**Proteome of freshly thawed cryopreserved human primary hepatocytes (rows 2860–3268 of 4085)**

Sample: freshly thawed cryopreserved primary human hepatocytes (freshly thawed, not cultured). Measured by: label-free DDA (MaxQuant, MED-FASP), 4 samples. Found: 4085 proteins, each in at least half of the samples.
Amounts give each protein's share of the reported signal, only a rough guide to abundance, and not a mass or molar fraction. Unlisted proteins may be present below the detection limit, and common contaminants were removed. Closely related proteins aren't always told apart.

• IGSF8 [5.2 ppm]
• LIPC [5.1 ppm]
• SLC44A1 [5.1 ppm]
• DTYMK [5.1 ppm]
• TOMM7 [5.1 ppm]
• RABL3 [5.1 ppm]
• SUPT16H [5.1 ppm]
• ERGIC3 [5.1 ppm]
• HGS [5.1 ppm]
• NPTN [5.1 ppm]
• MRPL47 [5.1 ppm]
• SLC33A1 [5.1 ppm]
• RNPS1 [5.1 ppm]
• MRPL19 [5.1 ppm]
• OXNAD1 [5.1 ppm]
• ARHGAP35 [5.1 ppm]
• WASHC2A [5.1 ppm]
• TBCD [5 ppm]
• MTMR10 [5 ppm]
• GYG1 [5 ppm]
• GASK1B [5 ppm]
• NHLRC3 [5 ppm]
• COMMD4 [5 ppm]
• MRPS27 [5 ppm]
• WDR13 [5 ppm]
• SERPIND1 [5 ppm]
• VPS28 [5 ppm]
• SNX4 [5 ppm]
• ANKS1B [5 ppm]
• WDR18 [5 ppm]
• VPS33A [5 ppm]
• MTRES1 [5 ppm]
• SRP19 [4.9 ppm]
• TMEM179B [4.9 ppm]
• BCR [4.9 ppm]
• TRAPPC3 [4.9 ppm]
• TRA2A [4.9 ppm]
• TIAL1 [4.9 ppm]
• ITSN1 [4.9 ppm]
• GPR89A/GPR89B [4.9 ppm]
• PARP12 [4.9 ppm]
• TMLHE [4.8 ppm]
• DHRS13 [4.8 ppm]
• ADAM10 [4.8 ppm]
• SLC30A10 [4.8 ppm]
• RAB12 [4.8 ppm]
• THAP4 [4.8 ppm]
• KDM1A [4.8 ppm]
• BRIX1 [4.8 ppm]
• MRPS5 [4.8 ppm]
• PPP2R5A [4.8 ppm]
• SREK1 [4.8 ppm]
• HSCB [4.8 ppm]
• RABGGTB [4.8 ppm]
• DCTN3 [4.8 ppm]
• SQSTM1 [4.8 ppm]
• ABCG8 [4.7 ppm]
• P3H1 [4.7 ppm]
• NUP58 [4.7 ppm]
• HMOX1 [4.7 ppm]
• GON7 [4.7 ppm]
• SLC2A9 [4.7 ppm]
• METAP1 [4.7 ppm]
• PNN [4.7 ppm]
• CAND2 [4.7 ppm]
• IMPA1 [4.7 ppm]
• HDGFL2 [4.7 ppm]
• MRPS23 [4.7 ppm]
• ICAM1 [4.7 ppm]
• MTSS1 [4.7 ppm]
• ALAS1 [4.7 ppm]
• SPTLC3 [4.7 ppm]
• CD82 [4.7 ppm]
• SLC41A3 [4.7 ppm]
• GRB2 [4.6 ppm]
• DST [4.6 ppm]
• APOA5 [4.6 ppm]
• SPP2 [4.6 ppm]
• SNX18 [4.6 ppm]
• SNX17 [4.6 ppm]
• CSTF3 [4.6 ppm]
• GTPBP4 [4.6 ppm]
• MECP2 [4.6 ppm]
• WASL [4.6 ppm]
• ABRAXAS2 [4.6 ppm]
• SLC30A9 [4.6 ppm]
• SNX12 [4.6 ppm]
• HSPG2 [4.6 ppm]
• VPS51 [4.5 ppm]
• POLDIP3 [4.5 ppm]
• RRAGA [4.5 ppm]
• MYORG [4.5 ppm]
• MBOAT7 [4.5 ppm]
• PLCD1 [4.5 ppm]
• MTREX [4.5 ppm]
• RTP3 [4.5 ppm]
• NAPG [4.5 ppm]
• NOC3L [4.5 ppm]
• RAP2B/RAP2A [4.5 ppm]
• RETREG2 [4.5 ppm]
• PLXNB1 [4.5 ppm]
• MRPL9 [4.5 ppm]
• FAM210A [4.5 ppm]
• SHROOM3 [4.5 ppm]
• NIP7 [4.5 ppm]
• RNF126 [4.5 ppm]
• MSH2 [4.5 ppm]
• MASP2 [4.5 ppm]
• MTPAP [4.4 ppm]
• CMC1 [4.4 ppm]
• PDK2 [4.4 ppm]
• BCAT2 [4.4 ppm]
• FBXL8 [4.4 ppm]
• DAP3 [4.4 ppm]
• MUC16 [4.4 ppm]
• LGMN [4.4 ppm]
• RRM2B [4.4 ppm]
• ACTR10 [4.4 ppm]
• OSBPL9 [4.4 ppm]
• FARS2 [4.4 ppm]
• TM9SF1 [4.4 ppm]
• COMMD3 [4.4 ppm]
• PIN1 [4.3 ppm]
• CDC42BPB [4.3 ppm]
• AKR1B10 [4.3 ppm]
• ZW10 [4.3 ppm]
• GPAA1 [4.3 ppm]
• RBM25 [4.3 ppm]
• ARHGEF1 [4.3 ppm]
• SLC35A4 [4.3 ppm]
• LBP [4.3 ppm]
• NUP93 [4.3 ppm]
• NUBPL [4.3 ppm]
• ADGRF5 [4.3 ppm]
• VPS13A [4.3 ppm]
• ABCD4 [4.3 ppm]
• MRPL13 [4.3 ppm]
• HPR [4.3 ppm]
• ATXN2 [4.3 ppm]
• S100A9 [4.3 ppm]
• TFB2M [4.3 ppm]
• PPAT [4.2 ppm]
• WNK3 [4.2 ppm]
• MRPL10 [4.2 ppm]
• TMEM70 [4.2 ppm]
• ABCD1 [4.2 ppm]
• TAB1 [4.2 ppm]
• MRPL15 [4.2 ppm]
• CPD [4.2 ppm]
• SF3B4 [4.2 ppm]
• TMBIM1 [4.2 ppm]
• PSPC1 [4.2 ppm]
• ERC1 [4.2 ppm]
• HKDC1 [4.2 ppm]
• MACROH2A2 [4.2 ppm]
• RIC8A [4.1 ppm]
• TEX10 [4.1 ppm]
• DNAJC5 [4.1 ppm]
• ITPA [4.1 ppm]
• ALG10/ALG10B [4.1 ppm]
• SLTM [4.1 ppm]
• IGFBP1 [4.1 ppm]
• MRPS26 [4.1 ppm]
• TRMT112 [4.1 ppm]
• PIGO [4.1 ppm]
• PLIN4 [4.1 ppm]
• ABHD5 [4.1 ppm]
• ST3GAL6 [4.1 ppm]
• CSNK1A1 [4.1 ppm]
• DHFR [4 ppm]
• ZNRD2 [4 ppm]
• SUPV3L1 [4 ppm]
• NOL6 [4 ppm]
• WDR59 [4 ppm]
• ROMO1 [4 ppm]
• OMA1 [4 ppm]
• MGAT2 [4 ppm]
• SMIM7 [4 ppm]
• MT-ND1 [4 ppm]
• HMGA1 [4 ppm]
• RBMXL1 [4 ppm]
• FAM185A [4 ppm]
• SSH3 [4 ppm]
• PPP2R5E [4 ppm]
• ZFR [4 ppm]
• DRG2 [4 ppm]
• CD276 [4 ppm]
• DHX29 [3.9 ppm]
• PRPF40A [3.9 ppm]
• FADS2 [3.9 ppm]
• GNS [3.9 ppm]
• KIF12 [3.9 ppm]
• FBXO2 [3.9 ppm]
• BAIAP2 [3.9 ppm]
• MRPL49 [3.9 ppm]
• FHL1 [3.9 ppm]
• HCFC1 [3.9 ppm]
• SNRNP40 [3.9 ppm]
• SAA4 [3.8 ppm]
• TIMM10B [3.8 ppm]
• NFKB1 [3.8 ppm]
• STRN3 [3.8 ppm]
• TNPO2 [3.8 ppm]
• C11orf98 [3.8 ppm]
• CYFIP2 [3.8 ppm]
• WDR91 [3.8 ppm]
• OXLD1 [3.8 ppm]
• PPID [3.8 ppm]
• PEX3 [3.8 ppm]
• BIRC6 [3.8 ppm]
• EIF4EBP1 [3.8 ppm]
• LAMTOR4 [3.8 ppm]
• SLC7A2 [3.8 ppm]
• SPHK2 [3.8 ppm]
• EXOC4 [3.8 ppm]
• EFR3A [3.8 ppm]
• COG6 [3.8 ppm]
• COG4 [3.8 ppm]
• DNAH3 [3.8 ppm]
• RHOB [3.8 ppm]
• CCDC25 [3.7 ppm]
• NDUFB2 [3.7 ppm]
• RPL39P5/RPL39 [3.7 ppm]
• PLOD1 [3.7 ppm]
• GXYLT1 [3.7 ppm]
• PAAF1 [3.7 ppm]
• VMA22 [3.7 ppm]
• RNF14 [3.7 ppm]
• DDX60 [3.7 ppm]
• UBAP2L [3.7 ppm]
• SMAP2 [3.7 ppm]
• PSIP1 [3.7 ppm]
• GOLT1A [3.7 ppm]
• MYO5B [3.7 ppm]
• CSNK2A1/CSNK2A3 [3.7 ppm]
• NAT10 [3.7 ppm]
• MYH11 [3.6 ppm]
• GLUD2 [3.6 ppm]
• BCL2L1 [3.6 ppm]
• PUM2 [3.6 ppm]
• UBA3 [3.6 ppm]
• OGT [3.6 ppm]
• TIMM29 [3.6 ppm]
• U2SURP [3.6 ppm]
• LCP1 [3.6 ppm]
• TRIP6 [3.6 ppm]
• SNX27 [3.6 ppm]
• EDEM3 [3.6 ppm]
• EBNA1BP2 [3.6 ppm]
• NUMB [3.6 ppm]
• SLC47A1 [3.6 ppm]
• SLC23A1 [3.6 ppm]
• METTL26 [3.6 ppm]
• LAGE3 [3.5 ppm]
• EIF2A [3.5 ppm]
• DSG2 [3.5 ppm]
• RHBDD2 [3.5 ppm]
• DAP [3.5 ppm]
• C6 [3.5 ppm]
• PSME4 [3.5 ppm]
• ARMCX3 [3.5 ppm]
• APOM [3.5 ppm]
• TFB1M [3.5 ppm]
• TRIM21 [3.5 ppm]
• PKN2 [3.5 ppm]
• DIS3 [3.5 ppm]
• SYMPK [3.5 ppm]
• NAA25 [3.4 ppm]
• GRAMD4 [3.4 ppm]
• MYO7A [3.4 ppm]
• HSD17B14 [3.4 ppm]
• PEX10 [3.4 ppm]
• PSME3 [3.4 ppm]
• M6PR [3.4 ppm]
• PFDN5 [3.4 ppm]
• NRDC [3.4 ppm]
• MRPS11 [3.4 ppm]
• SF3A2 [3.4 ppm]
• RTKN [3.4 ppm]
• PFDN6 [3.4 ppm]
• ACOT7 [3.4 ppm]
• SLC66A2 [3.4 ppm]
• COPS8 [3.4 ppm]
• STXBP3 [3.4 ppm]
• ERAP2 [3.3 ppm]
• SLC4A4 [3.3 ppm]
• SURF1 [3.3 ppm]
• UBA2 [3.3 ppm]
• LRRC40 [3.3 ppm]
• NGEF [3.3 ppm]
• PNPLA8 [3.3 ppm]
• PCBD2 [3.3 ppm]
• AMDHD2 [3.3 ppm]
• ENY2 [3.3 ppm]
• FTO [3.3 ppm]
• FAM151A [3.3 ppm]
• PIGS [3.3 ppm]
• TMEM106B [3.3 ppm]
• RNF214 [3.3 ppm]
• MRPL37 [3.3 ppm]
• EFL1 [3.3 ppm]
• INPP5K [3.2 ppm]
• ATG7 [3.2 ppm]
• PTP4A1/PTP4A2 [3.2 ppm]
• AP3S1 [3.2 ppm]
• ARGLU1 [3.2 ppm]
• SIRT2 [3.2 ppm]
• CPSF1 [3.2 ppm]
• UCK1 [3.2 ppm]
• MOCS1 [3.2 ppm]
• PDCD10 [3.2 ppm]
• NCBP1 [3.2 ppm]
• YIF1A [3.2 ppm]
• ATG4B [3.2 ppm]
• PDS5A [3.2 ppm]
• TIMM10 [3.2 ppm]
• DDX27 [3.2 ppm]
• TMEM94 [3.2 ppm]
• ESPN [3.1 ppm]
• OXA1L [3.1 ppm]
• YES1 [3.1 ppm]
• SESN2 [3.1 ppm]
• DNAJC19 [3.1 ppm]
• PUSL1 [3.1 ppm]
• SCFD2 [3.1 ppm]
• UQCC1 [3.1 ppm]
• PEX12 [3.1 ppm]
• PLSCR1 [3.1 ppm]
• SERINC1 [3.1 ppm]
• PET100 [3.1 ppm]
• SLC25A46 [3.1 ppm]
• BCAS3 [3.1 ppm]
• SLC12A7 [3 ppm]
• ARFGAP3 [3 ppm]
• FXR2 [3 ppm]
• CDK5 [3 ppm]
• DIP2B [3 ppm]
• RAE1 [3 ppm]
• RAB3GAP1 [3 ppm]
• SRCIN1 [3 ppm]
• ANKRD28 [3 ppm]
• COA4 [3 ppm]
• OARD1 [3 ppm]
• AAMP [3 ppm]
• PRRC2A [3 ppm]
• RBX1 [3 ppm]
• C1RL [3 ppm]
• LSM12 [3 ppm]
• POGLUT3 [3 ppm]
• STXBP2 [3 ppm]
• QKI [2.9 ppm]
• IMPA2 [2.9 ppm]
• PAN2 [2.9 ppm]
• MME [2.9 ppm]
• CC2D1A [2.9 ppm]
• FAT1 [2.9 ppm]
• YME1L1 [2.9 ppm]
• SERPINF1 [2.9 ppm]
• RBM3 [2.9 ppm]
• MAPRE1 [2.9 ppm]
• MRPS14 [2.9 ppm]
• NDC1 [2.9 ppm]
• DCTN4 [2.9 ppm]
• PID1 [2.9 ppm]
• SNF8 [2.9 ppm]
• POFUT2 [2.9 ppm]
• RHEB [2.9 ppm]
• CYP39A1 [2.9 ppm]
• GPX2 [2.9 ppm]
• SCYL3 [2.9 ppm]
• PDE3B [2.9 ppm]
• ABHD12 [2.9 ppm]
• MLX [2.8 ppm]
• TOR2A [2.8 ppm]
• RFC4 [2.8 ppm]
• CYP3A7 [2.8 ppm]
• YIF1B [2.8 ppm]
• MOB1A/MOB1B [2.8 ppm]
• PDCD11 [2.8 ppm]
• CNOT11 [2.8 ppm]
• SCAF1 [2.8 ppm]
• RTN4IP1 [2.8 ppm]
• TAOK3 [2.8 ppm]
• ACTL6A [2.8 ppm]
• SMYD5 [2.8 ppm]
• CYSTM1 [2.8 ppm]
• SDCBP [2.8 ppm]
• GNAO1 [2.8 ppm]
• SERPINB9 [2.8 ppm]
• SAMHD1 [2.8 ppm]
• TOR1B [2.8 ppm]
• CAMSAP3 [2.8 ppm]
• RBM47 [2.8 ppm]
• LIN7C [2.7 ppm]
• TRIAP1 [2.7 ppm]
• NHLRC1 [2.7 ppm]
• NFKB2 [2.7 ppm]
• VBP1 [2.7 ppm]
• PRODH [2.7 ppm]
• SNAP23 [2.7 ppm]
• YTHDF3 [2.7 ppm]
• GBP7 [2.7 ppm]
• SEC22A [2.7 ppm]
• EGLN1 [2.7 ppm]
• CALML4 [2.7 ppm]
• LAMA5 [2.7 ppm]
• TXNDC11 [2.7 ppm]
• KCMF1 [2.7 ppm]
• NELFB [2.7 ppm]